Title: CD3/CD28 activation for 48 hours in mouse CD4+ T cells (empty-vector control) [1-224 of 2913]

Primary mouse CD4+ T cells transduced with an empty vector were either left unstimulated or activated for 48 hours with antibodies to CD3 and CD28, and whole-cell proteomes were compared. By this time point, activated T cells are growing and acquiring effector functions.

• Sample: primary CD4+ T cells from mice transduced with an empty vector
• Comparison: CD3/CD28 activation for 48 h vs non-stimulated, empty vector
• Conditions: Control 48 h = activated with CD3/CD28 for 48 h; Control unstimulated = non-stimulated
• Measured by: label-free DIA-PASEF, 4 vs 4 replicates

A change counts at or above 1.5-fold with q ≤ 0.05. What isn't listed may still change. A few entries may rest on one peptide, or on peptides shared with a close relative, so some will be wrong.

Of 7753 proteins compared, 1646 were higher and 1267 lower in “Control 48 h” than in “Control unstimulated”.

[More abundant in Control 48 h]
symbol	protein name	fold
Prf1	Perforin-1	35×
Gzma	Granzyme A	34×
Gzmc	Granzyme C	23×
Tnfrsf8	Tumor necrosis factor receptor superfamily member 8	18×
Mt3	Metallothionein-3	17×
Tnfrsf9	Tumor necrosis factor receptor superfamily member 9	17×
Penk	Proenkephalin-A	17×
Cdkn1a	Cyclin-dependent kinase inhibitor 1	14×
Mdm2	E3 ubiquitin-protein ligase Mdm2	13×
Ccl1	C-C motif chemokine 1	12×
Runx2	Runt-related transcription factor	11×
Lgals3	Galectin-3	9.9×
Cd74	H-2 class II histocompatibility antigen gamma chain	9.6×
Ahr	Aryl hydrocarbon receptor	9.5×
Alas1	5-aminolevulinate synthase, non-specific, mitochondrial	9.3×
Timm17a	Mitochondrial import inner membrane translocase subunit Tim17-A	9.1×
Tnfsf11	Tumor necrosis factor ligand superfamily member 11	8.7×
Ifng	Interferon gamma	8.4×
Hmgcr	3-hydroxy-3-methylglutaryl-coenzyme A reductase	8.2×
Nfkbid	Nuclear factor of kappa light polypeptide gene enhancer in B cells inhibitor, delta	8×
Cd69	Early activation antigen CD69	7.8×
Lta	Lymphotoxin-alpha	7.8×
Ifitm3	Interferon-induced transmembrane protein 3	7.7×
Il12rb1	Interleukin-12 receptor subunit beta-1	7.5×
Slc25a30	Kidney mitochondrial carrier protein 1	7.4×
Dusp3	Dual specificity protein phosphatase 3	7.2×
Nek6	Serine/threonine-protein kinase Nek6	6.7×
Slc38a2	Sodium-coupled neutral amino acid symporter 2	6.5×
Cox17	Cytochrome c oxidase copper chaperone	6.5×
B3GNT2	N-acetyllactosaminide beta-1,3-N-acetylglucosaminyltransferase 2	6.3×
Plek	Pleckstrin	6.3×
Alcam	Activated leukocyte cell adhesion molecule	6.2×
Scin	Scinderin	6.2×
Ptger4	Prostaglandin E2 receptor EP4 subtype	6.1×
Dnajb3	DnaJ homolog subfamily B member 3	6.1×
Rab39a	Ras-related protein Rab-39A	6×
Aen	Apoptosis-enhancing nuclease	5.9×
Ccr8	C-C chemokine receptor type 8	5.7×
Lag3	Lymphocyte activation gene 3 protein	5.6×
Ndfip1	NEDD4 family-interacting protein 1	5.5×
Rnf4	E3 ubiquitin-protein ligase RNF4	5.5×
Tmem242	Transmembrane protein 242	5.5×
Fkbp11	Peptidyl-prolyl cis-trans isomerase FKBP11	5.4×
Tf	Serotransferrin	5.3×
Foxred2	FAD-dependent oxidoreductase domain-containing protein 2	5.2×
Grpel2	GrpE protein homolog 2, mitochondrial	5.1×
Cish	Cytokine-inducible SH2-containing protein	5.1×
Slc39a14	Metal cation symporter ZIP14	5×
Cdk8	Cyclin-dependent kinase 8	5×
Xcl1	Lymphotactin	5×
Ece1	Endothelin-converting enzyme 1	5×
Marcks	Myristoylated alanine-rich C-kinase substrate	4.8×
Hmox1	Heme oxygenase 1	4.8×
Egr2	E3 SUMO-protein ligase EGR2	4.7×
Pdcd1	Programmed cell death protein 1	4.6×
Rrn3	RNA polymerase I-specific transcription initiation factor RRN3	4.6×
Pigq	Phosphatidylinositol N-acetylglucosaminyltransferase subunit Q	4.5×
Sesn2	Sestrin-2	4.5×
Gzmb	Granzyme B(G,H)	4.5×
Il12rb2	Interleukin-12 receptor subunit beta-2	4.5×
Sdhaf2	Succinate dehydrogenase assembly factor 2, mitochondrial	4.4×
Ifitm2	Interferon-induced transmembrane protein 2	4.4×
Serinc1	Serine incorporator 1	4.4×
Rgs1	Regulator of G-protein signaling 1	4.4×
Ell2	RNA polymerase II elongation factor ELL2	4.4×
Polr1h	DNA-directed RNA polymerase I subunit RPA12	4.3×
Cd80	T-lymphocyte activation antigen CD80	4.3×
Pmm1	Phosphomannomutase 1	4.3×
Slc4a10	Sodium-driven chloride bicarbonate exchanger	4.3×

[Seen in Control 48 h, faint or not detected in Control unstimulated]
gene name	protein name	replicates detected
Ccl4	C-C motif chemokine 4	4/4
Rnf19b	RBR-type E3 ubiquitin transferase	4/4
Il13	Interleukin-13	4/4
Il24	Interleukin-24	4/4
Ccl9	C-C motif chemokine 9	4/4
Gzme	Granzyme E	4/4
Lilrb4a	Leukocyte immunoglobulin-like receptor subfamily B member 4A	4/4
Crtam	Cytotoxic and regulatory T-cell molecule	4/4
AU041133	Expressed sequence AU041133	4/4
Slc37a2	Glucose-6-phosphate exchanger SLC37A2	4/4
Il3	Interleukin-3	4/4
Tnfsf8	Tumor necrosis factor ligand superfamily member 8	4/4
Il5	Interleukin-5	4/4
Adam8	Disintegrin and metalloproteinase domain-containing protein 8	4/4
Socs1	Suppressor of cytokine signaling 1	4/4
Olr1	Oxidized low-density lipoprotein receptor 1	4/4
Tnfsf10	Tumor necrosis factor ligand superfamily member 10	4/4
Idi2	Isopentenyl-diphosphate delta-isomerase 2	4/4
Myc	Myelocytomatosis oncogene	4/4
Ccl3	C-C motif chemokine 3	4/4
Scd2	Stearoyl-CoA desaturase 2	4/4
Dusp4	Dual specificity protein phosphatase 4	4/4
Ptpre	Receptor-type tyrosine-protein phosphatase epsilon	4/4
Nr4a2	Nuclear receptor subfamily 4 group A member 2	4/4
Tmbim4	Protein lifeguard 4	4/4
Csf2	Granulocyte-macrophage colony-stimulating factor	4/4
Chst11	Carbohydrate sulfotransferase 11	4/4
Tnfsf14	Tumor necrosis factor ligand superfamily member 14	4/4
Tnfrsf10b	Tumor necrosis factor receptor superfamily member 10B	4/4
Prelid3b	PRELI domain containing protein 3B	4/4
Cstdc4	Cystatin domain containing 4	4/4
Egr1	Early growth response protein 1	4/4
Tagap	T-cell activation Rho GTPase-activating protein	4/4
Inhba	Inhibin beta A chain	4/4
Faslg	Tumor necrosis factor ligand superfamily member 6	4/4
Tspan4	Tetraspanin-4	4/4
Or12j5	Olfactory receptor 536	4/4
Ap1ar	AP1AR	4/4
Tmem129	E3 ubiquitin-protein ligase TM129	4/4
Eng	Endoglin	4/4
Srxn1	Sulfiredoxin-1	4/4
Tnf	Tumor necrosis factor	4/4
Lrp8	Low-density lipoprotein receptor-related protein 8	4/4
Tigit	T-cell immunoreceptor with Ig and ITIM domains	4/4
Ccl5	C-C motif chemokine 5	4/4
Fcer1g	High affinity immunoglobulin epsilon receptor subunit gamma	4/4
Gzmd	Granzyme D	4/4
Xpr1	Solute carrier family 53 member 1	4/4
Il1a	Interleukin-1 alpha	4/4
Tmem163	Transmembrane protein 163	4/4
Wwp1	NEDD4-like E3 ubiquitin-protein ligase WWP1	4/4
Havcr2	Hepatitis A virus cellular receptor 2 homolog	4/4
Csta2	2010005H15Rik protein	4/4
Fosl1	Fos-related antigen 1	4/4
Gch1	GTP cyclohydrolase 1	4/4
Tmem106a	Transmembrane protein 106A	4/4
Epn2	Epsin-2	4/4
Herpud1	Homocysteine-responsive endoplasmic reticulum-resident ubiquitin-like domain member 1 protein	4/4
Gzmg	Granzyme G	4/4
Bcl2a1b	A1-d protein	4/4
Rxra	Retinoic acid receptor RXR-alpha	4/4
Sowahc	Ankyrin repeat domain-containing protein SOWAHC	4/4
Them4	Acyl-coenzyme A thioesterase THEM4	4/4
Aldh3a1	Aldehyde dehydrogenase, dimeric NADP-preferring	4/4
Amd2/Amd1	S-adenosylmethionine decarboxylase proenzyme 2	4/4
Angptl2	Angiopoietin-related protein 2	4/4
Mid1ip1	Mid1-interacting protein 1	4/4
Oip5	Protein Mis18-beta	4/4
Nr4a1	Nuclear receptor subfamily 4 group A member 1	4/4

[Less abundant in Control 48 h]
symbol	name	fold
Sell	L-selectin	14×
Ripor2	Rho family-interacting cell polarization regulator 2	10×
Pdcd4	Programmed cell death protein 4	9.2×
Rasgrp2	RAS guanyl-releasing protein 2	7.4×
Cdkn1b	Cyclin-dependent kinase inhibitor 1B	7.2×
Tuba3a	Tubulin alpha-3 chain	6.7×
Espn	Espin	6.3×
Arhgef18	Rho guanine nucleotide exchange factor 18	6.2×
Myh14	Myosin-14	5.9×
Epsti1	Epithelial-stromal interaction protein 1	5.7×
Stmn1	Stathmin	5.5×
Nucks1	Nuclear ubiquitous casein and cyclin-dependent kinase substrate 1	5.5×
Ubxn2b	UBX domain-containing protein 2B	5.4×
Ube2e3	Ubiquitin-conjugating enzyme E2 E3	5.4×
Cirbp	Cold-inducible RNA-binding protein	5.3×
Dap	Death-associated protein 1	5.2×
Tmsb10	Thymosin beta-10	5×
Gmfg	Glia maturation factor gamma	4.9×
Add3	Gamma-adducin	4.8×
Kbtbd11	Kelch repeat and BTB domain-containing protein 11	4.8×
Rasa3	Ras GTPase-activating protein 3	4.8×
H2bc3	Histone H2B type 1-B	4.7×
Cmah	Cytidine monophosphate-N-acetylneuraminic acid hydroxylase	4.7×
Il16	Pro-interleukin-16	4.5×
Tmsb15l	Thymosin beta 15b like	4.5×
Selenbp1	Methanethiol oxidase	4.4×
Aamdc	Mth938 domain-containing protein	4.4×
Stmn2	Stathmin-2	4.3×
Zbp1	Z-DNA-binding protein 1	4.2×
Rgs10	Regulator of G-protein signaling 10	4.1×
Scpep1	Retinoid-inducible serine carboxypeptidase	4.1×
Skap1	Src kinase-associated phosphoprotein 1	4.1×
Tcf7	Transcription factor 7, T cell specific	4.1×
Lsp1	Lymphocyte-specific protein 1	3.9×
Arhgap4	Rho GTPase activating protein 4	3.9×
Eif4ebp2	Eukaryotic translation initiation factor 4E-binding protein 2	3.9×
Trbv1	T cell receptor beta, variable 1	3.9×
Sntb1	Beta-1-syntrophin	3.8×
Elk4	ETS domain-containing protein Elk-4	3.8×
Cd3e	T-cell surface glycoprotein CD3 epsilon chain	3.8×
Ccm2	Cerebral cavernous malformations protein 2 homolog	3.8×
Acss2	Acetyl-coenzyme A synthetase, cytoplasmic	3.7×
Slfn1	Schlafen family member 1	3.7×
Add1	Alpha-adducin	3.7×
Cyria	CYFIP-related Rac1 interactor A	3.7×
Ttc38	Tetratricopeptide repeat protein 38	3.7×
Tnfaip8l2	Tumor necrosis factor alpha-induced protein 8-like protein 2	3.7×
Ifi203	Interferon activated gene 203	3.7×
Nqo2	Ribosyldihydronicotinamide dehydrogenase [quinone]	3.6×
Igfbp4	Insulin-like growth factor-binding protein 4	3.6×
Ntaq1	Protein N-terminal glutamine amidohydrolase	3.6×
Aldoc	Fructose-bisphosphate aldolase C	3.6×
Accs	1-aminocyclopropane-1-carboxylate synthase-like protein 1	3.6×
Crmp1	Dihydropyrimidinase-related protein 1	3.5×
P2rx7	P2X purinoceptor 7	3.5×
Ndrg2	Protein NDRG2	3.5×
Stk17b	Serine/threonine-protein kinase 17B	3.5×
Rassf2	Ras association domain-containing protein 2	3.5×
Hemgn	Hemogen	3.5×
Ipcef1	Interactor protein for cytohesin exchange factors 1	3.5×
Impa2	Inositol monophosphatase 2	3.5×
Sp100	Nuclear antigen Sp100	3.4×
Nherf1	Na(+)/H(+) exchange regulatory cofactor NHE-RF1	3.4×
Elf4	ETS-related transcription factor Elf-4	3.4×
Gm2a	Ganglioside GM2 activator	3.4×
Pyhin1	Pyrin and HIN domain-containing protein 1	3.4×
Foxn3	Forkhead box protein N3	3.4×
Syne2	Nesprin-2	3.4×
Acp5	Tartrate-resistant acid phosphatase type 5	3.4×

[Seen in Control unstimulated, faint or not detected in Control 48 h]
symbol	protein	replicates detected
Enah	Protein enabled homolog	4/4
Art2b	T-cell ecto-ADP-ribosyltransferase 2	4/4
Nlrc3	Protein NLRC3	4/4
Pik3ip1	Phosphoinositide-3-kinase-interacting protein 1	4/4
4930523C07Rik	RIKEN cDNA 4930523C07 gene	4/4
Cep19	Centrosomal protein of 19 kDa	4/4
Klf3	Krueppel-like factor 3	4/4
Tdrp	Testis development-related protein	4/4
Eeig2	EEIG family member 2	4/4
Trim12a	Tripartite motif-containing 12A	4/4
Hbp1	HMG box-containing protein 1	4/4
Haghl	Hydroxyacylglutathione hydrolase-like protein	4/4
Nod1	Nucleotide-binding oligomerization domain-containing protein 1	4/4
Als2cl	ALS2 C-terminal like	4/4
Fhip2b	FHF complex subunit HOOK-interacting protein 2B	4/4
Cd99	CD99 antigen	4/4
Clip2	CAP-Gly domain-containing linker protein 2	4/4

The largest increases are in cytotoxic effector proteins (perforin, granzymes A and C) and in the activation receptors CD30 (Tnfrsf8) and 4-1BB (Tnfrsf9). Nucleolar and ribosome-biogenesis factors such as Nol6, Utp18 and Rrs1 are also higher, which fits cell growth. L-selectin, p27 (Cdkn1b) and Pdcd4 fall, as expected when cells leave quiescence.